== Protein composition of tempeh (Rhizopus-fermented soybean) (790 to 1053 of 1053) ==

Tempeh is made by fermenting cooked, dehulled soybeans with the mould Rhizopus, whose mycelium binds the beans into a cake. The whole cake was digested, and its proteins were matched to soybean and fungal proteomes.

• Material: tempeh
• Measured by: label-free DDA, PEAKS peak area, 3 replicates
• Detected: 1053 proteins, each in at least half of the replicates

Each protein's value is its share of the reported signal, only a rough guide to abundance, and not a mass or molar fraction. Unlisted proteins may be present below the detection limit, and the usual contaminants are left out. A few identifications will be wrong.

• GSTU18 glutathione transferase from Glycine max [1.6 ppm]
• LOC100790882 indole-3-glycerol-phosphate synthase from Glycine max [1.6 ppm]
• LOC100803796 Eukaryotic translation initiation factor 3 subunit A from Glycine max [1.6 ppm]
• LOC100809861 methionine--tRNA ligase from Glycine max [1.6 ppm]
• GLYMA_19G182400 Adenosine kinase from Glycine max [1.6 ppm]
• OSI9Ba083O10_092B13-3 Alcohol dehydrogenase family-3 from Oryza sativa [1.6 ppm, found in 2 of 3]
• GLYMA_04G016800 HMG box domain-containing protein from Glycine max [1.6 ppm, found in 2 of 3]
• P26585 HMG1/2-like protein from Glycine max [1.6 ppm, found in 2 of 3]
• LOC100813881 Ubiquitin receptor RAD23 from Glycine max [1.6 ppm]
• RHIMIDRAFT_244061 40S ribosomal protein S7 from Rhizopus microsporus [1.6 ppm]
• LOC100780329 Polyadenylate-binding protein from Glycine max [1.6 ppm]
• RHIMIDRAFT_292504 40s ribosomal protein L44e from Rhizopus microsporus [1.6 ppm]
• LOC100804035 Clp R domain-containing protein from Glycine max [1.6 ppm]
• GLYMA_03G150600 Elongation factor Tu from Glycine max [1.6 ppm]
• CYSTATIN Cysteine proteinase inhibitor from Glycine max [1.5 ppm, found in 2 of 3]
• LOC100788717 Sucrose synthase from Glycine max [1.5 ppm]
• RHIMIDRAFT_140884 methylcrotonoyl-CoA carboxylase from Rhizopus microsporus [1.5 ppm]
• RHIMIDRAFT_224703 Putative ubiquitin activating enzyme from Rhizopus microsporus [1.5 ppm]
• RHIMIDRAFT_232651 Disulfide isomerase from Rhizopus microsporus [1.5 ppm]
• RHIMIDRAFT_56179 Uncharacterized protein from Rhizopus microsporus [1.5 ppm]
• GLYMA_20G228100 40S ribosomal protein S24 from Glycine max [1.5 ppm]
• OsI_03777 DUF1421 domain-containing protein from Oryza sativa [1.5 ppm]
• LOC100815262 Chromatin structure-remodeling complex protein SYD-like from Glycine max [1.5 ppm, found in 2 of 3]
• GAPC Glyceraldehyde-3-phosphate dehydrogenase, cytosolic from Oryza sativa [1.5 ppm, found in 2 of 3]
• RHIMIDRAFT_316828 RNA polymerase II degradation factor 1 from Rhizopus microsporus [1.5 ppm]
• LOC100811517 DIRP domain-containing protein from Glycine max [1.5 ppm, found in 2 of 3]
• RHIMIDRAFT_205514 Putative oligopeptide transporter from Rhizopus microsporus [1.5 ppm]
• CLPB3 Chaperone protein ClpB3, mitochondrial from Oryza sativa [1.5 ppm]
• RHIMIDRAFT_287329 Succinate-semialdehyde dehydrogenase from Rhizopus microsporus [1.5 ppm]
• LOC100818012 Ubiquitin receptor RAD23 from Glycine max [1.5 ppm]
• LOC100779787 AAA+ ATPase domain-containing protein from Glycine max [1.5 ppm]
• LOC100790223 Protein disulfide-isomerase from Glycine max [1.5 ppm, found in 2 of 3]
• LOC100790605 asparagine--tRNA ligase from Glycine max [1.4 ppm, found in 2 of 3]
• OsI_22747 60S ribosomal protein L31 from Oryza sativa [1.4 ppm, found in 2 of 3]
• OsI_29801 60S ribosomal protein L31 from Oryza sativa [1.4 ppm, found in 2 of 3]
• OsI_08706 60S ribosomal protein L31 from Oryza sativa [1.4 ppm, found in 2 of 3]
• RHIMIDRAFT_281955 Uncharacterized protein from Rhizopus microsporus [1.4 ppm]
• Os02g0220500 Elongation factor 1-gamma 2 from Oryza sativa [1.4 ppm]
• GSTL5 In2-1 protein from Glycine max [1.4 ppm]
• LOC100806422 EGF-like calcium-binding domain-containing protein from Glycine max [1.4 ppm, found in 2 of 3]
• LOC100818575 FAS1 domain-containing protein from Glycine max [1.4 ppm, found in 2 of 3]
• GLYMA_05G033500 Aldehyde dehydrogenase domain-containing protein from Glycine max [1.4 ppm]
• GLYMA_09G166000 eRF1 domain-containing protein from Glycine max [1.4 ppm]
• GLYMA_13G336200 Triosephosphate isomerase from Glycine max [1.4 ppm]
• RHIMIDRAFT_314950 60S ribosomal protein L28-like protein from Rhizopus microsporus [1.4 ppm]
• RHIMIDRAFT_211203 Peptidyl-prolyl cis-trans isomerase from Rhizopus microsporus [1.4 ppm, found in 2 of 3]
• GLYMA_06G317400 60S ribosomal protein L11 from Glycine max [1.3 ppm]
• RHIMIDRAFT_245694 Uncharacterized protein from Rhizopus microsporus [1.3 ppm]
• RHIMIDRAFT_198950 ATP synthase subunit delta mitochondrial from Rhizopus microsporus [1.3 ppm]
• GLYMA_18G076600 FAS1 domain-containing protein from Glycine max [1.3 ppm]
• RHIMIDRAFT_208137 4-aminobutyrate aminotransferase from Rhizopus microsporus [1.3 ppm]
• LOC100814374 Protein disulfide isomerase family protein from Glycine max [1.3 ppm]
• RHIMIDRAFT_240969 Extracellular membrane protein CFEM domain-containing protein from Rhizopus microsporus [1.3 ppm]
• RHIMIDRAFT_248056 Yeast cell wall synthesis Kre9/Knh1-like N-terminal domain-containing protein from Rhizopus microsporus [1.3 ppm]
• LOC100819067 40S ribosomal protein S17 from Glycine max [1.3 ppm]
• GF14D 14-3-3-like protein D from Glycine max [1.3 ppm]
• LOC100786978 oxoglutarate dehydrogenase (succinyl-transferring) from Glycine max [1.3 ppm]
• RHIMIDRAFT_234861 proline--tRNA ligase from Rhizopus microsporus [1.3 ppm]
• LOC100803217 Uncharacterized protein from Glycine max [1.3 ppm, found in 2 of 3]
• LOC100811673 transaldolase from Glycine max [1.3 ppm]
• LOC100809546 Eukaryotic translation initiation factor 3 subunit K from Glycine max [1.3 ppm]
• RHIMIDRAFT_238610 DNA polymerase kappa from Rhizopus microsporus [1.3 ppm, found in 2 of 3]
• LOC100810088 Aconitate hydratase from Glycine max [1.2 ppm]
• RHIMIDRAFT_77968 6-phosphogluconate dehydrogenase decarboxylating from Rhizopus microsporus [1.2 ppm]
• RHIMIDRAFT_239524 Heat shock protein 70 from Rhizopus microsporus [1.2 ppm]
• GLYMA_12G010300 Ancestral coatomer element 1 Sec16/Sec31 domain-containing protein from Glycine max [1.2 ppm, found in 2 of 3]
• LOC100788642 Ancestral coatomer element 1 Sec16/Sec31 domain-containing protein from Glycine max [1.2 ppm, found in 2 of 3]
• LOC100788630 Peptidase A1 domain-containing protein from Glycine max [1.2 ppm]
• RHIMIDRAFT_260490 Spermine synthase from Rhizopus microsporus [1.2 ppm]
• LOC100804567 HTH cro/C1-type domain-containing protein from Glycine max [1.2 ppm, found in 2 of 3]
• LOC100778174 MPN domain-containing protein from Glycine max [1.2 ppm]
• LOC100803020 Succinate dehydrogenase [ubiquinone] flavoprotein subunit mitochondrial from Glycine max [1.2 ppm]
• GLYMA_15G088300 Uncharacterized protein from Glycine max [1.2 ppm, found in 2 of 3]
• RHIMIDRAFT_307234 UTP--glucose-1-phosphate uridylyltransferase from Rhizopus microsporus [1.2 ppm]
• RHIMIDRAFT_24445 Subtilisin-like protein from Rhizopus microsporus [1.2 ppm]
• RHIMIDRAFT_263323 60S ribosomal protein L7 from Rhizopus microsporus [1.2 ppm]
• LOC100778205 Uncharacterized protein from Glycine max [1.2 ppm]
• LOC100807722 NADP-dependent oxidoreductase domain-containing protein from Glycine max [1.2 ppm]
• LOC100796371 Tubulin alpha chain from Glycine max [1.2 ppm]
• GLYMA_18G299700 isocitrate lyase from Glycine max [1.2 ppm]
• RHIMIDRAFT_286557 Aminomethyltransferase from Rhizopus microsporus [1.2 ppm]
• GLYMA_14G043600 Glycosyltransferase from Glycine max [1.2 ppm, found in 2 of 3]
• RHIMIDRAFT_239234 NADH dehydrogenase iron-sulfur protein 8 from Rhizopus microsporus [1.2 ppm]
• TIL Temperature-induced lipocalin from Glycine max [1.1 ppm, found in 2 of 3]
• LOC100794411 peptidylprolyl isomerase from Glycine max [1.1 ppm]
• LOC100802236 Calnexin from Glycine max [1.1 ppm]
• LOC_Os03g16920 Heat shock cognate 70 kDa protein putative expressed from Oryza sativa [1.1 ppm, found in 2 of 3]
• LOC100815484 Succinate--CoA ligase from Glycine max [1.1 ppm]
• LOC100500583 Ferredoxin from Glycine max [1.1 ppm]
• RHIMIDRAFT_200313 Glyceraldehyde-3-phosphate dehydrogenase from Rhizopus microsporus [1.1 ppm, found in 2 of 3]
• RHIMIDRAFT_310265 Tautomerase/MIF from Rhizopus microsporus [1.1 ppm]
• RHIMIDRAFT_240579 NADH-ubiquinone oxidoreductase 12 kDa subunit mitochondrial from Rhizopus microsporus [1.1 ppm, found in 2 of 3]
• LOC100788744 Uncharacterized protein from Glycine max [1.1 ppm]
• RHIMIDRAFT_212846 Nucleotide-diphospho-sugar transferase from Rhizopus microsporus [1.1 ppm]
• LOC100794066 UTP--glucose-1-phosphate uridylyltransferase from Glycine max [1.1 ppm, found in 2 of 3]
• OsI_09970 Uncharacterized protein from Oryza sativa [1.1 ppm]
• RHIMIDRAFT_41281 Septin from Rhizopus microsporus [1.1 ppm, found in 2 of 3]
• LOC100785990 ADP/ATP translocase from Glycine max [1.1 ppm]
• LOC100780015 Ricin B lectin domain-containing protein from Glycine max [1.1 ppm]
• GLYMA_06G080100 Uncharacterized protein from Glycine max [1.1 ppm, found in 2 of 3]
• LOC100804429 Pyrophosphate--fructose 6-phosphate 1-phosphotransferase subunit beta from Glycine max [1.1 ppm]
• RHIMIDRAFT_285834 60S ribosomal protein L27 from Rhizopus microsporus [1 ppm, found in 2 of 3]
• LOC100809120 3-deoxy-8-phosphooctulonate synthase from Glycine max [1 ppm]
• LOC100807464 AAA+ ATPase domain-containing protein from Glycine max [1 ppm, found in 2 of 3]
• RHIMIDRAFT_208405 HSP70-domain-containing protein from Rhizopus microsporus [1 ppm, found in 2 of 3]
• LOC100798134 Glucose-6-phosphate isomerase from Glycine max [1 ppm]
• RHIMIDRAFT_242617 F420H2 dehydrogenase from Rhizopus microsporus [1 ppm]
• GLYMA_05G046900 argininosuccinate synthase from Glycine max [1 ppm]
• LOC100805445 Importin N-terminal domain-containing protein from Glycine max [0.98 ppm]
• RHIMIDRAFT_10000 Serine protease from Rhizopus microsporus [0.98 ppm]
• RHIMIDRAFT_204686 NIPSNAP-domain-containing protein from Rhizopus microsporus [0.97 ppm]
• GLYMA_13G111600 DUF985 domain-containing protein from Glycine max [0.96 ppm]
• LOC100798235 tripeptidyl-peptidase II from Glycine max [0.96 ppm]
• RHIMIDRAFT_96618 Prohibitin from Rhizopus microsporus [0.95 ppm]
• GLYMA_04G226500 Large ribosomal subunit protein uL6 alpha-beta domain-containing protein from Glycine max [0.94 ppm]
• RHIMIDRAFT_241168 Nascent polypeptide-associated complex subunit alpha from Rhizopus microsporus [0.94 ppm]
• LOC100778421 Saposin B-type domain-containing protein from Glycine max [0.93 ppm, found in 2 of 3]
• RHIMIDRAFT_245850 Serine protease 1 from Rhizopus microsporus [0.92 ppm]
• ADK1 Adenylate kinase from Rhizopus microsporus [0.91 ppm, found in 2 of 3]
• ALDH5F2 Succinate-semialdehyde dehydrogenase from Glycine max [0.91 ppm]
• RHIMIDRAFT_210674 Lysine--tRNA ligase from Rhizopus microsporus [0.9 ppm]
• RHIMIDRAFT_204104 serine--tRNA ligase from Rhizopus microsporus [0.9 ppm, found in 2 of 3]
• RHIMIDRAFT_238795 Elongation factor 1 gamma from Rhizopus microsporus [0.9 ppm]
• RHIMIDRAFT_307938 Lactoylglutathione lyase from Rhizopus microsporus [0.9 ppm]
• RHIMIDRAFT_197076 dihydroorotase from Rhizopus microsporus [0.89 ppm]
• RHIMIDRAFT_286225 60S ribosomal protein L23 from Rhizopus microsporus [0.89 ppm, found in 2 of 3]
• LOC100817383 N-acyl-aliphatic-L-amino acid amidohydrolase from Glycine max [0.89 ppm]
• RHIMIDRAFT_206826 Diphosphomevalonate decarboxylase from Rhizopus microsporus [0.89 ppm]
• LOC100805203 Eukaryotic translation initiation factor 3 subunit C from Glycine max [0.89 ppm]
• RHIMIDRAFT_113643 ATP synthase subunit 4 from Rhizopus microsporus [0.88 ppm, found in 2 of 3]
• GLYMA_03G246300 ribose-5-phosphate isomerase from Glycine max [0.88 ppm]
• SODB Superoxide dismutase [Fe], chloroplastic from Glycine max [0.88 ppm, found in 2 of 3]
• RHIMIDRAFT_39215 RNA-binding domain-containing protein from Rhizopus microsporus [0.86 ppm]
• LOC100817414 5-oxoprolinase from Glycine max [0.86 ppm, found in 2 of 3]
• ETFA Electron transfer flavoprotein subunit alpha, mitochondrial from Oryza sativa [0.85 ppm, found in 2 of 3]
• RHIMIDRAFT_226619 Ribonucloprotein from Rhizopus microsporus [0.85 ppm]
• LOC100785863 AAA+ ATPase domain-containing protein from Glycine max [0.85 ppm]
• LOC100792804 Importin subunit alpha from Glycine max [0.84 ppm, found in 2 of 3]
• LOC100780020 Importin subunit alpha from Glycine max [0.84 ppm, found in 2 of 3]
• GLYMA_05G008100 NADH-cytochrome b5 reductase from Glycine max [0.84 ppm, found in 2 of 3]
• RHIMIDRAFT_232644 Ribosomal protein L28e from Rhizopus microsporus [0.83 ppm]
• LOC100795029 allantoinase from Glycine max [0.82 ppm, found in 2 of 3]
• RHIMIDRAFT_287395 60S ribosomal protein L36 from Rhizopus microsporus [0.81 ppm]
• OsI_28791 60S ribosomal protein L7a from Oryza sativa [0.81 ppm]
• OsI_08713 ADP/ATP translocase from Oryza sativa [0.79 ppm, found in 2 of 3]
• GLYMA_19G020700 Aldose 1-epimerase from Glycine max [0.79 ppm]
• RHIMIDRAFT_286874 Succinate dehydrogenase [ubiquinone] iron-sulfur subunit mitochondrial from Rhizopus microsporus [0.79 ppm, found in 2 of 3]
• LOC100814084 ATP-dependent Clp protease proteolytic subunit from Glycine max [0.78 ppm]
• LOC100527071 VOC domain-containing protein from Glycine max [0.78 ppm, found in 2 of 3]
• LOC100306450 NADH dehydrogenase [ubiquinone] 1 beta subcomplex subunit 7 from Glycine max [0.77 ppm]
• GLYMA_10G184900 Peptidase M20 dimerisation domain-containing protein from Glycine max [0.77 ppm, found in 2 of 3]
• RHIMIDRAFT_131336 Acetyl-CoA acetyl transferase from Rhizopus microsporus [0.77 ppm]
• TIF32 Eukaryotic translation initiation factor 3 subunit A from Rhizopus microsporus [0.76 ppm]
• LOC100791779 Cytochrome b5 heme-binding domain-containing protein from Glycine max [0.75 ppm, found in 2 of 3]
• OsI_23416 Vacuolar proton pump subunit B from Oryza sativa [0.75 ppm]
• LOC100803958 EGF-like domain-containing protein from Glycine max [0.74 ppm, found in 2 of 3]
• atpA ATP synthase subunit alpha, chloroplastic from Oryza sativa [0.73 ppm]
• RHIMIDRAFT_286370 T-complex protein 1 subunit delta from Rhizopus microsporus [0.73 ppm]
• RHIMIDRAFT_272304 Thioredoxin domain-containing protein from Rhizopus microsporus [0.73 ppm]
• GLYMA_05G022200 Clp R domain-containing protein from Glycine max [0.73 ppm]
• LOC100810990 Complex III subunit II from Glycine max [0.72 ppm, found in 2 of 3]
• RHIMIDRAFT_291592 Uncharacterized protein from Rhizopus microsporus [0.71 ppm, found in 2 of 3]
• RHIMIDRAFT_30328 Thioredoxin-like protein from Rhizopus microsporus [0.69 ppm]
• LOC100783783 Nucleosome assembly protein from Glycine max [0.69 ppm, found in 2 of 3]
• RHIMIDRAFT_195595 alkaline phosphatase from Rhizopus microsporus [0.68 ppm, found in 2 of 3]
• GLYMA_14G187700 Metallo-beta-lactamase domain-containing protein from Glycine max [0.68 ppm, found in 2 of 3]
• RHIMIDRAFT_124625 H(+)-transporting two-sector ATPase from Rhizopus microsporus [0.68 ppm, found in 2 of 3]
• LOC100799676 Uncharacterized protein from Glycine max [0.66 ppm, found in 2 of 3]
• LOC100795745 ATP citrate synthase from Glycine max [0.63 ppm, found in 2 of 3]
• RHIMIDRAFT_251058 Cell division control protein 3 from Rhizopus microsporus [0.62 ppm]
• RHIMIDRAFT_231873 tryptophan--tRNA ligase from Rhizopus microsporus [0.61 ppm, found in 2 of 3]
• LOC100801466 Pyruvate kinase from Glycine max [0.6 ppm, found in 2 of 3]
• GLYMA_11G091800 Zinc finger CHCC-type domain-containing protein from Glycine max [0.6 ppm, found in 2 of 3]
• RHIMIDRAFT_291208 26S proteasome subunit P45 from Rhizopus microsporus [0.6 ppm]
• RHIMIDRAFT_285683 Methylcrotonoyl-CoA carboxylase subunit alpha mitochondrial from Rhizopus microsporus [0.6 ppm]
• RHIMIDRAFT_305492 NAD(P)-binding protein from Rhizopus microsporus [0.6 ppm, found in 2 of 3]
• RHIMIDRAFT_200830 Composite domain of metallo-dependent hydrolase from Rhizopus microsporus [0.58 ppm]
• RHIMIDRAFT_99729 Ubiquitin-like domain-containing protein from Rhizopus microsporus [0.58 ppm, found in 2 of 3]
• LOC100797053 Uncharacterized protein from Glycine max [0.57 ppm]
• RHIMIDRAFT_196136 Galactose oxidase from Rhizopus microsporus [0.57 ppm]
• GLYMA_17G075800 Lipocalin/cytosolic fatty-acid binding domain-containing protein from Glycine max [0.57 ppm, found in 2 of 3]
• RHIMIDRAFT_246417 Adenine nucleotide alpha hydrolases-like protein from Rhizopus microsporus [0.57 ppm]
• LOC100793227 Prohibitin from Glycine max [0.56 ppm, found in 2 of 3]
• GLYMA_13G293600 Prohibitin from Glycine max [0.56 ppm, found in 2 of 3]
• LOC100800787 EF-hand domain-containing protein from Glycine max [0.56 ppm, found in 2 of 3]
• GLYMA_13G061100 Uncharacterized protein from Glycine max [0.55 ppm, found in 2 of 3]
• GLYMA_02G258800 Protein transport protein Sec61 subunit gamma from Glycine max [0.55 ppm, found in 2 of 3]
• LOC100807226 DJ-1/PfpI domain-containing protein from Glycine max [0.54 ppm, found in 2 of 3]
• LOC100817203 Dolichyl-diphosphooligosaccharide--protein glycosyltransferase subunit 1 from Glycine max [0.54 ppm]
• RHIMIDRAFT_195379 Putative Xaa-Pro aminopeptidase P from Rhizopus microsporus [0.53 ppm]
• RHIMIDRAFT_244397 Rab GDP dissociation inhibitor from Rhizopus microsporus [0.53 ppm]
• LOC100787866 FAS1 domain-containing protein from Glycine max [0.53 ppm]
• RHIMIDRAFT_235004 Uncharacterized protein from Rhizopus microsporus [0.51 ppm]
• RHIMIDRAFT_292366 Uncharacterized protein from Rhizopus microsporus [0.51 ppm]
• RHIMIDRAFT_197380 ribose-phosphate diphosphokinase from Rhizopus microsporus [0.51 ppm]
• GLYMA_04G030900 Uncharacterized protein from Glycine max [0.51 ppm]
• LOC100820359 Uncharacterized protein from Glycine max [0.49 ppm, found in 2 of 3]
• RHIMIDRAFT_195427 26S proteasome subunit P45 from Rhizopus microsporus [0.49 ppm]
• RHIMIDRAFT_205901 RNA helicase from Rhizopus microsporus [0.49 ppm, found in 2 of 3]
• groL Chaperonin GroEL from Brevibacillus brevis [0.48 ppm]
• GLYMA_14G055200 Ataxin-2 C-terminal domain-containing protein from Glycine max [0.48 ppm]
• LOC100784533 DUF7733 domain-containing protein from Glycine max [0.48 ppm, found in 2 of 3]
• LOC100777248 Prohibitin from Glycine max [0.47 ppm]
• LOC100306025 ATP synthase subunit epsilon mitochondrial from Glycine max [0.47 ppm]
• LOC100306658 ATPase inhibitor from Glycine max [0.46 ppm, found in 2 of 3]
• GLYMA_15G263100 Inosine-5'-monophosphate dehydrogenase from Glycine max [0.46 ppm, found in 2 of 3]
• RHIMIDRAFT_245048 Nucleoside diphosphate kinase from Rhizopus microsporus [0.46 ppm]
• RHIMIDRAFT_205560 GTP-binding nuclear protein from Rhizopus microsporus [0.45 ppm, found in 2 of 3]
• RHIMIDRAFT_235871 NADH-cytochrome b5 reductase from Rhizopus microsporus [0.45 ppm, found in 2 of 3]
• GLYMA_04G256400 MICOS complex subunit MIC10 from Glycine max [0.45 ppm, found in 2 of 3]
• GLYMA_11G241700 Histone H2A/H2B/H3 domain-containing protein from Glycine max [0.44 ppm, found in 2 of 3]
• LOC100783277 Histone H2A/H2B/H3 domain-containing protein from Glycine max [0.44 ppm, found in 2 of 3]
• OsI_011536 Histone H3.3 from Oryza sativa [0.44 ppm, found in 2 of 3]
• LOC100799485 60S ribosomal protein L27 from Glycine max [0.43 ppm, found in 2 of 3]
• GLYMA_19G197500 UBC core domain-containing protein from Glycine max [0.42 ppm, found in 2 of 3]
• OsI_07496 Poly [ADP-ribose] polymerase from Oryza sativa [0.42 ppm, found in 2 of 3]
• LOC100786733 40S ribosomal protein S12 from Glycine max [0.41 ppm]
• LOC100305936 Large ribosomal subunit protein uL15/eL18 domain-containing protein from Glycine max [0.4 ppm, found in 2 of 3]
• RHIMIDRAFT_281469 Fumarate reductase from Rhizopus microsporus [0.39 ppm, found in 2 of 3]
• RHIMIDRAFT_76065 NAP-domain-containing protein from Rhizopus microsporus [0.39 ppm]
• RHIMIDRAFT_227267 Pyruvate kinase from Rhizopus microsporus [0.38 ppm, found in 2 of 3]
• LOC100792337 Protein CutA chloroplastic from Glycine max [0.38 ppm, found in 2 of 3]
• LOC100805113 NAD(P)H dehydrogenase (quinone) from Glycine max [0.37 ppm, found in 2 of 3]
• LOC100804190 LysM domain-containing protein from Glycine max [0.37 ppm, found in 2 of 3]
• LOC100782717 K Homology domain-containing protein from Glycine max [0.36 ppm, found in 2 of 3]
• LOC100799921 Ketol-acid reductoisomerase from Glycine max [0.35 ppm, found in 2 of 3]
• LOC100809773 Heat shock 70 kDa protein 8 from Glycine max [0.35 ppm, found in 2 of 3]
• RHIMIDRAFT_209044 T-complex protein 1 subunit epsilon from Rhizopus microsporus [0.34 ppm, found in 2 of 3]
• RHIMIDRAFT_247839 Pyruvate dehydrogenase E1 component subunit beta from Rhizopus microsporus [0.33 ppm]
• LOC100806646 Alpha-1 4 glucan phosphorylase from Glycine max [0.32 ppm]
• LOC100789741 HMG box domain-containing protein from Glycine max [0.32 ppm]
• RHIMIDRAFT_221309 NADH dehydrogenase [ubiquinone] flavoprotein 1 mitochondrial from Rhizopus microsporus [0.31 ppm]
• PIP1-10 Uncharacterized protein from Glycine max [0.31 ppm, found in 2 of 3]
• LOC100815377 Succinate dehydrogenase [ubiquinone] iron-sulfur subunit mitochondrial from Glycine max [0.31 ppm]
• LOC100782788 Seed biotin-containing protein SBP65 from Glycine max [0.31 ppm]
• GLYMA_15G050500 Cytochrome b-c1 complex subunit 6 from Glycine max [0.3 ppm, found in 2 of 3]
• LOC100782820 Malate synthase from Glycine max [0.3 ppm]
• LOC100795636 Pectinesterase from Glycine max [0.3 ppm, found in 2 of 3]
• LOC100804911 WPP domain-containing protein from Glycine max [0.29 ppm, found in 2 of 3]
• LOC100782080 WPP domain-containing protein from Glycine max [0.29 ppm, found in 2 of 3]
• LOC100789133 NADH dehydrogenase [ubiquinone] 1 alpha subcomplex subunit 13 from Glycine max [0.29 ppm]
• RHIMIDRAFT_195489 Uridylate kinase from Rhizopus microsporus [0.27 ppm, found in 2 of 3]
• atpD ATP synthase subunit beta from Brevibacillus brevis [0.27 ppm]
• OsI_11874 40S ribosomal protein S6 from Oryza sativa [0.26 ppm]
• LOC100802854 Proteasome subunit alpha type from Glycine max [0.25 ppm, found in 2 of 3]
• RHIMIDRAFT_198361 Phosphoacetylglucosamine mutase from Rhizopus microsporus [0.23 ppm, found in 2 of 3]
• OAS-TL1 Cysteine synthase from Glycine max [0.23 ppm, found in 2 of 3]
• RHIMIDRAFT_233087 60S ribosomal protein L36 from Rhizopus microsporus [0.22 ppm]
• OsI_13120 valine--tRNA ligase from Oryza sativa [0.22 ppm, found in 2 of 3]
• RHIMIDRAFT_239827 Lipid droplet-associated perilipin protein from Rhizopus microsporus [0.21 ppm, found in 2 of 3]
• GLYMA_05G037400 Peroxisomal membrane protein PEX14 from Glycine max [0.19 ppm]
• LOC100784152 Peroxisomal membrane protein PEX14 from Glycine max [0.19 ppm]
• LOC100305479 peptidylprolyl isomerase from Glycine max [0.19 ppm, found in 2 of 3]
• RHIMIDRAFT_206621 tripeptidyl-peptidase II from Rhizopus microsporus [0.19 ppm, found in 2 of 3]
• RHIMIDRAFT_233729 Nuclear segregation protein Bfr1 from Rhizopus microsporus [0.17 ppm, found in 2 of 3]
• LOC100811383 DUF3700 domain-containing protein from Glycine max [0.17 ppm, found in 2 of 3]
• RHIMIDRAFT_287765 Acyl-CoA dehydrogenase NM domain-like protein from Rhizopus microsporus [0.16 ppm, found in 2 of 3]
• RHIMIDRAFT_122758 DnaJ-domain-containing protein from Rhizopus microsporus [0.15 ppm]
• RHIMIDRAFT_314674 FAD-binding domain-containing protein from Rhizopus microsporus [0.14 ppm, found in 2 of 3]
• RHIMIDRAFT_233988 V-type proton ATPase subunit a from Rhizopus microsporus [0.13 ppm, found in 2 of 3]
• RHIMIDRAFT_291717 60S ribosomal protein L31 from Rhizopus microsporus [0.13 ppm, found in 2 of 3]
• RHIMIDRAFT_312653 Ribosomal protein S16 from Rhizopus microsporus [0.12 ppm, found in 2 of 3]
• RHIMIDRAFT_263741 HTH La-type RNA-binding domain-containing protein from Rhizopus microsporus [0.11 ppm, found in 2 of 3]
• LOC100810846 Glutathione reductase from Glycine max [0.1 ppm, found in 2 of 3]